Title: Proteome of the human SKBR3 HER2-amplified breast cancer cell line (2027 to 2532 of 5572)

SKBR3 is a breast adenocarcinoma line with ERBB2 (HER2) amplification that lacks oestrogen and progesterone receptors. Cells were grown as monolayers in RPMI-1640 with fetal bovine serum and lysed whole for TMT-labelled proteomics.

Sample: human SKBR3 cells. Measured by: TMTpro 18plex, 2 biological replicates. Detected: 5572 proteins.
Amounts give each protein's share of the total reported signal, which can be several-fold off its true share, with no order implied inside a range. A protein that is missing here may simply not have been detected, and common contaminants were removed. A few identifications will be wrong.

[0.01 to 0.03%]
Alanyl-tRNA editing protein Aarsd1 (AARSD1); L-aminoadipate-semialdehyde dehydrogenase-phosphopantetheinyl transferase (AASDHPPT); ATP-binding cassette sub-family B member 10, mitochondrial (ABCB10); ATP-binding cassette sub-family C member 3 (ABCC3); sn-1-specific diacylglycerol lipase ABHD11 (ABHD11); Acyl-coenzyme A thioesterase 13 (ACOT13); Lysosomal acid phosphatase (ACP2); Actin, alpha skeletal muscle (ACTA1); Adenylosuccinate lyase (ADSL); ATPase family gene 2 protein homolog A (AFG2A); ATPase family gene 2 protein homolog B (AFG2B); S-adenosylhomocysteine hydrolase-like protein 1 (AHCYL1); AH receptor-interacting protein (AIP); A-kinase anchor protein 17A (AKAP17A); A-kinase anchor protein 8 (AKAP8).
A-kinase anchor protein 8-like (AKAP8L); Aldehyde dehydrogenase family 16 member A1 (ALDH16A1); Aldehyde dehydrogenase family 3 member A2 (ALDH3A2); AMP deaminase 2 (AMPD2); Ankyrin repeat and MYND domain-containing protein 2 (ANKMY2); Amyloid-beta precursor protein (APP); Arf-GAP with Rho-GAP domain, ANK repeat and PH domain-containing protein 1 (ARAP1); ADP-ribosylation factor 5 (ARF5); Arfaptin-1 (ARFIP1); Rho GTPase-activating protein 10 (ARHGAP10); Rho GTPase-activating protein 29 (ARHGAP29); Rho GTPase-activating protein 5 (ARHGAP5); Rho guanine nucleotide exchange factor 16 (ARHGEF16); AT-rich interactive domain-containing protein 1A (ARID1A); ADP-ribosylation factor-like protein 5B (ARL5B).
Armadillo repeat-containing protein 1 (ARMC1); LisH domain-containing protein ARMC9 (ARMC9); Actin-related protein 2/3 complex subunit 1B (ARPC1B); Activating signal cointegrator 1 complex subunit 1 (ASCC1); ATPase family AAA domain-containing protein 3A (ATAD3A); Plasma membrane calcium-transporting ATPase 1 (ATP2B1); ATP synthase F(0) complex subunit f, mitochondrial (ATP5MF); V-type proton ATPase subunit S1 (ATP6AP1); V-type proton ATPase 116 kDa subunit a 1 (ATP6V0A1); Phospholipid-transporting ATPase IC (ATP8B1); Serine/threonine-protein kinase ATR (ATR); Ataxin-2 (ATXN2); Barrier-to-autointegration factor (BANF1); Mitochondrial chaperone BCS1 (BCS1L); Bromodomain-containing protein 2 (BRD2).
Calcium/calmodulin-dependent protein kinase type II subunit gamma (CAMK2G); Probable cysteine--tRNA ligase, mitochondrial (CARS2); Zinc finger protein castor homolog 1 (CASZ1); Coiled-coil domain-containing protein 137 (CCDC137); Vacuolar fusion protein CCZ1 homolog B (CCZ1B); CD9 antigen (CD9); Cell division cycle protein 23 homolog (CDC23); Cyclin-dependent kinase 13 (CDK13); Cyclin-dependent kinase 2 (CDK2); Chromodomain Y-like protein (CDYL); Cell growth regulator with EF hand domain protein 1 (CGREF1); MICOS complex subunit MIC25 (CHCHD6); Charged multivesicular body protein 2b (CHMP2B); Calcineurin B homologous protein 1 (CHP1); Probable cytosolic iron-sulfur protein assembly protein CIAO1 (CIAO1).
CDGSH iron-sulfur domain-containing protein 2 (CISD2); Citron Rho-interacting kinase (CIT); ATP-dependent Clp protease proteolytic subunit, mitochondrial (CLPP); UMP-CMP kinase (CMPK1); Cap-specific mRNA (nucleoside-2'-O-)-methyltransferase 2 (CMTR2); CCHC-type zinc finger nucleic acid binding protein (CNBP); Calponin-2 (CNN2); Protein canopy homolog 2 (CNPY2); COMM domain-containing protein 5 (COMMD5); Catechol O-methyltransferase domain-containing protein 1 (COMTD1); COP9 signalosome complex subunit 8 (COPS8); Ubiquinone biosynthesis O-methyltransferase, mitochondrial (COQ3); Cytochrome c oxidase subunit 4 isoform 1, mitochondrial (COX4I1); Cleavage and polyadenylation specificity factor subunit 7 (CPSF7); Adapter molecule crk (CRK).
Crk-like protein (CRKL); Casein kinase II subunit alpha' (CSNK2A2); Catenin beta-1 (CTNNB1); Dipeptidyl peptidase 1 (CTSC); Protein CutA (CUTA); Pre-mRNA-splicing factor CWC22 homolog (CWC22); Cytochrome c1, heme protein, mitochondrial (CYC1); Cytochrome P450 1B1 (CYP1B1); Diacylglycerol lipase-beta (DAGLB); Lariat debranching enzyme (DBR1); DDB1- and CUL4-associated factor 13 (DCAF13); Dynactin subunit 4 (DCTN4); DENN domain-containing protein 4C (DENND4C); 7-dehydrocholesterol reductase (DHCR7); Dihydrofolate reductase (DHFR).
Deoxyhypusine synthase (DHPS); Probable ATP-dependent RNA helicase DHX37 (DHX37); Pre-mRNA-splicing factor ATP-dependent RNA helicase PRP16 (DHX38); Protein diaphanous homolog 3 (DIAPH3); Disks large homolog 5 (DLG5); Disks large-associated protein 5 (DLGAP5); DnaJ homolog subfamily B member 11 (DNAJB11); DnaJ homolog subfamily C member 1 (DNAJC1); DnaJ homolog subfamily C member 8 (DNAJC8); DnaJ homolog subfamily C member 9 (DNAJC9); Dynamin-binding protein (DNMBP); Dedicator of cytokinesis protein 1 (DOCK1); Dedicator of cytokinesis protein 9 (DOCK9); Dolichol-phosphate mannosyltransferase subunit 1 (DPM1); Desmoglein-2 (DSG2).
D-aminoacyl-tRNA deacylase 1 (DTD1); Cytoplasmic dynein 2 heavy chain 1 (DYNC2H1); Selenocysteine-specific elongation factor (EEFSEC); EF-hand domain-containing protein D1 (EFHD1); EH domain-containing protein 2 (EHD2); Peroxisomal bifunctional enzyme (EHHADH); Eukaryotic translation initiation factor 1 (EIF1); Translation initiation factor eIF2B subunit beta (EIF2B2); Eukaryotic translation initiation factor 2D (EIF2D); Eukaryotic translation initiation factor 3 subunit G (EIF3G); Eukaryotic translation initiation factor 4E (EIF4E); Eukaryotic translation initiation factor 4H (EIF4H); Eukaryotic translation initiation factor 6 (EIF6); ETS-related transcription factor Elf-2 (ELF2); Elongin-B (ELOB).
Elongin-C (ELOC); Epidermal growth factor receptor kinase substrate 8-like protein 1 (EPS8L1); Erbin (ERBIN); DNA excision repair protein ERCC-5 (ERCC5); Endoplasmic reticulum lectin 1 (ERLEC1); Electron transfer flavoprotein-ubiquinone oxidoreductase, mitochondrial (ETFDH); Envoplakin (EVPL); Exonuclease 3'-5' domain-containing protein 2 (EXD2); Exosome complex component RRP4 (EXOSC2); Exosome complex component RRP40 (EXOSC3); Exosome complex component RRP46 (EXOSC5); Exosome complex component MTR3 (EXOSC6); Junctional adhesion molecule A (F11R); FERM, ARHGEF and pleckstrin domain-containing protein 1 (FARP1); FAST kinase domain-containing protein 2, mitochondrial (FASTKD2).
F-box/LRR-repeat protein 20 (FBXL20); Squalene synthase (FDFT1); Acidic fibroblast growth factor intracellular-binding protein (FIBP); Mitochondrial fission 1 protein (FIS1); Peptidyl-prolyl cis-trans isomerase FKBP8 (FKBP8); Formin-binding protein 4 (FNBP4); FYVE and coiled-coil domain-containing protein 1 (FYCO1); Lysosomal alpha-glucosidase (GAA); UDP-glucose 4-epimerase (GALE); Glutamyl-tRNA(Gln) amidotransferase subunit B, mitochondrial (GATB); GRIP and coiled-coil domain-containing protein 1 (GCC1); Glutaryl-CoA dehydrogenase, mitochondrial (GCDH); Golgi to ER traffic protein 4 homolog (GET4); ARF GTPase-activating protein GIT1 (GIT1); Glutaminase kidney isoform, mitochondrial (GLS).
N-acetylglucosamine-6-sulfatase (GNS); Golgi-associated PDZ and coiled-coil motif-containing protein (GOPC); G-patch domain and KOW motifs-containing protein (GPKOW); Alanine aminotransferase 2 (GPT2); Glutathione peroxidase 1 (GPX1); Growth factor receptor-bound protein 2 (GRB2); GrpE protein homolog 1, mitochondrial (GRPEL1); Histone H2AX (H2AX); Histone H2A.V (H2AZ2); Histone H3.1 (H3C1); Histidine--tRNA ligase, mitochondrial (HARS2); Histone deacetylase 2 (HDAC2); Haloacid dehalogenase-like hydrolase domain-containing protein 3 (HDHD3); Haloacid dehalogenase-like hydrolase domain-containing 5 (HDHD5); Lymphoid-specific helicase (HELLS).
Probable helicase with zinc finger domain (HELZ); Porphobilinogen deaminase (HMBS); High mobility group protein HMG-I/HMG-Y (HMGA1); Heme oxygenase 2 (HMOX2); Hypoxanthine-guanine phosphoribosyltransferase (HPRT1); Interferon-induced 35 kDa protein (IFI35); Interferon-induced helicase C domain-containing protein 1 (IFIH1); Insulin-like growth factor 2 mRNA-binding protein 3 (IGF2BP3); Integrator complex subunit 10 (INTS10); Integrator complex subunit 3 (INTS3); Immunity-related GTPase family Q protein (IRGQ); IST1 homolog (IST1); Integrin alpha-3 (ITGA3); Integrin beta-1 (ITGB1); Protein ITPRID2 (ITPRID2).
Intersectin-2 (ITSN2); Lysine-specific demethylase 5C (KDM5C); Kinesin-like protein KIF11 (KIF11); Kinesin-like protein KIF2A (KIF2A); Kinesin-associated protein 3 (KIFAP3); Importin subunit alpha-4 (KPNA3); Kynureninase (KYNU); Lysosome-associated membrane glycoprotein 2 (LAMP2); La-related protein 7 (LARP7); Leucine--tRNA ligase, mitochondrial (LARS2); Delta(14)-sterol reductase LBR (LBR); Lipoma-preferred partner (LPP); Leucine-rich repeat-containing protein 1 (LRRC1); Large subunit GTPase 1 homolog (LSG1); Acyl-protein thioesterase 2 (LYPLA2).
Melanoma-associated antigen D2 (MAGED2); m-AAA protease-interacting protein 1, mitochondrial (MAIP1); Mannosyl-oligosaccharide 1,2-alpha-mannosidase IB (MAN1A2); Beta-mannosidase (MANBA); Microtubule-associated protein 1S (MAP1S); Mitogen-activated protein kinase 1 (MAPK1); Microtubule-associated protein RP/EB family member 1 (MAPRE1); Serine/threonine-protein kinase MARK2 (MARK2); Methyl-CpG-binding domain protein 3 (MBD3); LRP chaperone MESD (MESD); Methionine aminopeptidase 2 (METAP2); Major facilitator superfamily domain-containing protein 10 (MFSD10); Mitochondrial genome maintenance exonuclease 1 (MGME1); [F-actin]-monooxygenase MICAL2 (MICAL2); MICAL-like protein 2 (MICALL2).
Ubiquitin carboxyl-terminal hydrolase MINDY-3 (MINDY3); GATOR2 complex protein MIOS (MIOS); Mitochondrial intermediate peptidase (MIPEP); Mixed lineage kinase domain-like protein (MLKL); MOB kinase activator 1B (MOB1B); MAGUK p55 subfamily member 7 (MPP7); Maestro heat-like repeat-containing protein family member 1 (MROH1); Large ribosomal subunit protein bL20m (MRPL20); Large ribosomal subunit protein uL22m (MRPL22); Large ribosomal subunit protein bL28m (MRPL28); Large ribosomal subunit protein uL4m (MRPL4); Large ribosomal subunit protein mL45 (MRPL45); Large ribosomal subunit protein mL46 (MRPL46); Large ribosomal subunit protein uL29m (MRPL47); Large ribosomal subunit protein mL49 (MRPL49).
Small ribosomal subunit protein uS11m (MRPS11); Small ribosomal subunit protein uS15m (MRPS15); Small ribosomal subunit protein uS17m (MRPS17); Small ribosomal subunit protein mS25 (MRPS25); Small ribosomal subunit protein bS1m (MRPS28); Small ribosomal subunit protein mS35 (MRPS35); Small ribosomal subunit protein bS6m (MRPS6); Ribosome-recycling factor, mitochondrial (MRRF); Magnesium transporter MRS2 homolog, mitochondrial (MRS2); DNA mismatch repair protein Msh3 (MSH3); RNA-binding protein Musashi homolog 2 (MSI2); NADH-ubiquinone oxidoreductase chain 5 (MT-ND5); Transcription termination factor 4, mitochondrial (MTERF4); Myotubularin (MTM1); Myotubularin-related protein 9 (MTMR9).
Myeloid differentiation primary response protein MyD88 (MYD88); Myosin regulatory light chain 12B (MYL12B); Unconventional myosin-Ie (MYO1E); Unconventional myosin-Vc (MYO5C); N-alpha-acetyltransferase 35, NatC auxiliary subunit (NAA35); Nascent polypeptide-associated complex subunit alpha (NACA); Nucleus accumbens-associated protein 1 (NACC1); NAD kinase 2, mitochondrial (NADK2); N-acetyl-D-glucosamine kinase (NAGK); Nucleosome assembly protein 1-like 4 (NAP1L4); ATP-dependent (S)-NAD(P)H-hydrate dehydratase (NAXD); Nibrin (NBN); Condensin-2 complex subunit G2 (NCAPG2); Condensin complex subunit 2 (NCAPH); Nuclear cap-binding protein subunit 2 (NCBP2).
Neurochondrin (NCDN); Nuclear receptor coactivator 5 (NCOA5); Nuclear receptor corepressor 2 (NCOR2); Nicastrin (NCSTN); Bifunctional heparan sulfate N-deacetylase/N-sulfotransferase 1 (NDST1); NADH dehydrogenase [ubiquinone] 1 alpha subcomplex subunit 13 (NDUFA13); NADH dehydrogenase [ubiquinone] 1 alpha subcomplex subunit 6 (NDUFA6); Acyl carrier protein, mitochondrial (NDUFAB1); NADH dehydrogenase [ubiquinone] 1 alpha subcomplex assembly factor 4 (NDUFAF4); Protein arginine methyltransferase NDUFAF7, mitochondrial (NDUFAF7); NADH dehydrogenase [ubiquinone] 1 beta subcomplex subunit 3 (NDUFB3); NADH dehydrogenase [ubiquinone] iron-sulfur protein 7, mitochondrial (NDUFS7); Serine/threonine-protein kinase Nek9 (NEK9); NFATC2-interacting protein (NFATC2IP); NF-X1-type zinc finger protein NFXL1 (NFXL1).
Peptide-N(4)-(N-acetyl-beta-glucosaminyl)asparagine amidase (NGLY1); NHS-like protein 3 (NHSL3); NIF3-like protein 1 (NIF3L1); 60S ribosome subunit biogenesis protein NIP7 homolog (NIP7); Protein NipSnap homolog 1 (NIPSNAP1); Protein NipSnap homolog 2 (NIPSNAP2); Glycylpeptide N-tetradecanoyltransferase 1 (NMT1); U3 small nucleolar RNA-associated protein NOL7 (NOL7); Nuclear receptor-binding protein (NRBP1); NSFL1 cofactor p47 (NSFL1C); Cytosolic 5'-nucleotidase 3A (NT5C3A); 5'-nucleotidase domain-containing protein 1 (NT5DC1); N-terminal Xaa-Pro-Lys N-methyltransferase 1 (NTMT1); Cytosolic Fe-S cluster assembly factor NUBP1 (NUBP1); Nucleobindin-1 (NUCB1).
NudC domain-containing protein 3 (NUDCD3); Tudor-interacting repair regulator protein (NUDT16L1); Bis(5'-nucleosyl)-tetraphosphatase [asymmetrical] (NUDT2); ADP-sugar pyrophosphatase (NUDT5); Nucleoporin Nup37 (NUP37); Protein odr-4 homolog (ODR4); Prolyl 3-hydroxylase OGFOD1 (OGFOD1); Metalloendopeptidase OMA1, mitochondrial (OMA1); tRNA N6-adenosine threonylcarbamoyltransferase, mitochondrial (OSGEPL1); Oligosaccharyltransferase complex subunit OSTC (OSTC); Mitochondrial inner membrane protein OXA1L (OXA1L); Serine/threonine-protein kinase PAK 4 (PAK4); Palladin (PALLD); Protein PALS1 (PALS1); Partitioning defective 3 homolog (PARD3).
Protein mono-ADP-ribosyltransferase PARP4 (PARP4); Propionyl-CoA carboxylase alpha chain, mitochondrial (PCCA); Choline-phosphate cytidylyltransferase A (PCYT1A); Phosducin-like protein 3 (PDCL3); PDZ and LIM domain protein 1 (PDLIM1); Astrocytic phosphoprotein PEA-15 (PEA15); Protein pelota homolog (PELO); Peroxisomal membrane protein PEX14 (PEX14); Prefoldin subunit 1 (PFDN1); 6-phosphogluconolactonase (PGLS); Membrane-associated progesterone receptor component 2 (PGRMC2); Phosphorylated adapter RNA export protein (PHAX); PHD finger protein 14 (PHF14); Phosphorylase b kinase regulatory subunit alpha, skeletal muscle isoform (PHKA1); Phosphorylase b kinase regulatory subunit alpha, liver isoform (PHKA2).
PRKCA-binding protein (PICK1); Putative phospholipase B-like 2 (PLBD2); Procollagen-lysine,2-oxoglutarate 5-dioxygenase 1 (PLOD1); Protein PML (PML); Phosphomannomutase 2 (PMM2); Phosphomevalonate kinase (PMVK); Pogo transposable element with ZNF domain (POGZ); Polymerase delta-interacting protein 3 (POLDIP3); DNA-directed RNA polymerase I subunit RPA49 (POLR1E); DNA-directed RNA polymerase I subunit RPA43 (POLR1F); DNA-directed RNA polymerase I subunit RPA34 (POLR1G); Nuclear envelope pore membrane protein POM 121C (POM121C); Amidophosphoribosyltransferase (PPAT); Liprin-beta-1 (PPFIBP1); Protein phosphatase 1A (PPM1A).
RelA-associated inhibitor (PPP1R13L); Serine/threonine-protein phosphatase 2A 56 kDa regulatory subunit epsilon isoform (PPP2R5E); Calcineurin subunit B type 1 (PPP3R1); Serine/threonine-protein phosphatase 4 regulatory subunit 1 (PPP4R1); Protein kinase C iota type (PRKCI); Protein arginine N-methyltransferase 3 (PRMT3); Prominin-2 (PROM2); Mitochondrial ribonuclease P catalytic subunit (PRORP); Proteasome subunit beta type-6 (PSMB6); 26S proteasome non-ATPase regulatory subunit 10 (PSMD10); 26S proteasome non-ATPase regulatory subunit 7 (PSMD7); 26S proteasome non-ATPase regulatory subunit 9 (PSMD9); Pentatricopeptide repeat-containing protein 1, mitochondrial (PTCD1); Prostaglandin reductase 1 (PTGR1); Prothymosin alpha (PTMA).
Pseudouridine-5'-phosphatase (PUDP); Pumilio homolog 1 (PUM1); Transcriptional activator protein Pur-alpha (PURA); Peroxidasin homolog (PXDN); Glutamyl-tRNA(Gln) amidotransferase subunit A, mitochondrial (QRSL1); Ras-related protein Rab-5A (RAB5A); Ras-related protein Rab-8A (RAB8A); Ras-related protein Rap-1b (RAP1B); Rap guanine nucleotide exchange factor 6 (RAPGEF6); Ras GTPase-activating protein 3 (RASA3); RNA-binding protein 4 (RBM4); RNA-binding protein 6 (RBM6); RAB11-binding protein RELCH (RELCH); All-trans-retinol 13,14-reductase (RETSAT); RNA exonuclease 4 (REXO4).
Replication factor C subunit 1 (RFC1); Replication factor C subunit 3 (RFC3); Mitochondrial Rho GTPase 1 (RHOT1); RAD50-interacting protein 1 (RINT1); Ribosomal oxygenase 2 (RIOX2); E3 ubiquitin-protein ligase RNF14 (RNF14); mRNA-capping enzyme (RNGTT); mRNA cap guanine-N(7) methyltransferase (RNMT); RNA-binding protein with serine-rich domain 1 (RNPS1); Rho-associated protein kinase 1 (ROCK1); Large ribosomal subunit protein uL15 (RPL27A); Large ribosomal subunit protein eL43 (RPL37A); Small ribosomal subunit protein uS11 (RPS14); Small ribosomal subunit protein uS19 (RPS15); Small ribosomal subunit protein uS10 (RPS20).
Ras-related GTP-binding protein C (RRAGC); Ribosomal RNA-processing protein 8 (RRP8); Ribosome biogenesis regulatory protein homolog (RRS1); RNA 3'-terminal phosphate cyclase (RTCA); Rhotekin (RTKN); Reticulon-4 (RTN4); Deoxynucleoside triphosphate triphosphohydrolase SAMHD1 (SAMHD1); Histone deacetylase complex subunit SAP18 (SAP18); Small COPII coat GTPase SAR1A (SAR1A); Spliceosome associated factor 3, U4/U6 recycling protein (SART3); Myotubularin-related protein 5 (SBF1); Protein SCO2 homolog, mitochondrial (SCO2); 45 kDa calcium-binding protein (SDF4); Succinate dehydrogenase assembly factor 2, mitochondrial (SDHAF2); Succinate dehydrogenase cytochrome b560 subunit, mitochondrial (SDHC).
Protein transport protein Sec23A (SEC23A); Protein transport protein Sec24A (SEC24A); Leukocyte elastase inhibitor (SERPINB1); Splicing factor 3A subunit 2 (SF3A2); 14-3-3 protein sigma (SFN); Endophilin-A2 (SH3GL1); Endophilin-B2 (SH3GLB2); Leucine-rich repeat protein SHOC-2 (SHOC2); NAD-dependent protein deacetylase sirtuin-2 (SIRT2); Solute carrier family 12 member 9 (SLC12A9); Long-chain fatty acid transport protein 4 (SLC27A4); Ribosome biogenesis protein SLX9 homolog (SLX9); SWI/SNF-related matrix-associated actin-dependent regulator of chromatin subfamily A member 4 (SMARCA4); SWI/SNF-related matrix-associated actin-dependent regulator of chromatin subfamily D member 2 (SMARCD2); Structural maintenance of chromosomes protein 6 (SMC6).
Nonsense-mediated mRNA decay factor SMG5 (SMG5); Sphingomyelin phosphodiesterase 4 (SMPD4); U1 small nuclear ribonucleoprotein A (SNRPA); Small nuclear ribonucleoprotein Sm D2 (SNRPD2); Small nuclear ribonucleoprotein E (SNRPE); NHP2-like protein 1 (SNU13); Sorting nexin-27 (SNX27); Sorting nexin-8 (SNX8); Sorting nexin-9 (SNX9); Sortilin-related receptor (SORL1); Son of sevenless homolog 1 (SOS1); Kinetochore protein Spc25 (SPC25); Signal peptidase complex subunit 3 (SPCS3); Steroid receptor RNA activator 1 (SRA1); SRSF protein kinase 1 (SRPK1).
Serine/arginine-rich splicing factor 11 (SRSF11); Serine/arginine-rich splicing factor 3 (SRSF3); Single-stranded DNA-binding protein, mitochondrial (SSBP1); Serine/threonine-protein kinase 11-interacting protein (STK11IP); Stomatin-like protein 2, mitochondrial (STOML2); Striatin-interacting protein 1 (STRIP1); Syntaxin-5 (STX5); Syntaxin-7 (STX7); Syntaxin-binding protein 2 (STXBP2); Surfeit locus protein 4 (SURF4); Synaptophysin-like protein 1 (SYPL1); Translational activator of cytochrome c oxidase 1 (TACO1); Protein TANC2 (TANC2); Antigen peptide transporter 1 (TAP1); TBC1 domain family member 13 (TBC1D13).
TBC1 domain family member 23 (TBC1D23); Transcriptional enhancer factor TEF-3 (TEAD4); Probable tRNA(His) guanylyltransferase (THG1L); Threonine synthase-like 1 (THNSL1); THO complex subunit 3 (THOC3); Mitochondrial import inner membrane translocase subunit Tim13 (TIMM13); Mitochondrial import inner membrane translocase subunit Tim8 B (TIMM8B); Tight junction protein ZO-3 (TJP3); Translation machinery-associated protein 16 (TMA16); Transmembrane emp24 domain-containing protein 10 (TMED10); Transmembrane emp24 domain-containing protein 2 (TMED2); Transmembrane emp24 domain-containing protein 4 (TMED4); Transmembrane protein 201 (TMEM201); Transmembrane protein 214 (TMEM214); Transmembrane protein 245 (TMEM245).
Transmembrane protein 43 (TMEM43); Transmembrane protein 65 (TMEM65); Transmembrane protein 70, mitochondrial (TMEM70); Thioredoxin-related transmembrane protein 1 (TMX1); Thioredoxin-related transmembrane protein 2 (TMX2); Transportin-3 (TNPO3); Mitochondrial import receptor subunit TOM7 homolog (TOMM7); Tumor protein D53 (TPD52L1); Tropomyosin alpha-4 chain (TPM4); TNF receptor-associated factor 2 (TRAF2); Translocating chain-associated membrane protein 1 (TRAM1); Tripartite motif-containing protein 16 (TRIM16); Transcription intermediary factor 1-alpha (TRIM24); Pseudouridylate synthase TRUB1 (TRUB1); Elongation factor Ts, mitochondrial (TSFM).
Tetratricopeptide repeat protein 1 (TTC1); Transcription termination factor 2 (TTF2); Dual specificity protein kinase TTK (TTK); S-adenosyl-L-methionine-dependent tRNA 4-demethylwyosine synthase TYW1 (TYW1); Splicing factor U2AF 35 kDa subunit (U2AF1); UDP-N-acetylhexosamine pyrophosphorylase (UAP1); Ubiquitin-conjugating enzyme E2 H (UBE2H); Ubiquitin-conjugating enzyme E2 T (UBE2T); Ubiquitin conjugation factor E4 B (UBE4B); Ubiquitin-like domain-containing CTD phosphatase 1 (UBLCP1); Upstream-binding protein 1 (UBP1); Ubiquilin-1 (UBQLN1); Ubiquitin-conjugating enzyme E2 variant 3 (UEVLD); Ubiquitin-fold modifier-conjugating enzyme 1 (UFC1); Ubiquinol-cytochrome c reductase complex assembly factor 1 (UQCC1).
Up-regulator of cell proliferation (URGCP); Ubiquitin carboxyl-terminal hydrolase 19 (USP19); Ubiquitin carboxyl-terminal hydrolase 39 (USP39); Ubiquitin carboxyl-terminal hydrolase 48 (USP48); Probable U3 small nucleolar RNA-associated protein 11 (UTP11); rRNA-processing protein UTP23 homolog (UTP23); Deubiquitinating protein VCPIP1 (VCPIP1); Vacuolar protein sorting-associated protein 33A (VPS33A); Vacuolar protein sorting-associated protein 33B (VPS33B); Vacuolar protein sorting-associated protein 4B (VPS4B); Vacuolar protein sorting-associated protein 8 homolog (VPS8); Vacuolar protein sorting-associated protein VTA1 homolog (VTA1); Wings apart-like protein homolog (WAPL); Tryptophan--tRNA ligase, cytoplasmic (WARS1); WASH complex subunit 2A (WASHC2A).
WASH complex subunit 4 (WASHC4); Ribosome biogenesis protein WDR12 (WDR12); tRNA (34-2'-O)-methyltransferase regulator WDR6 (WDR6); WD repeat-containing protein 74 (WDR74); ATPase WRNIP1 (WRNIP1); Tyrosine-protein kinase Yes (YES1); Synaptobrevin homolog YKT6 (YKT6); Protein zer-1 homolog (ZER1); Zinc finger C3H1 domain-containing protein (ZFC3H1); MYND-type zinc finger-containing chromatin reader ZMYND8 (ZMYND8); NFX1-type zinc finger-containing protein 1 (ZNFX1).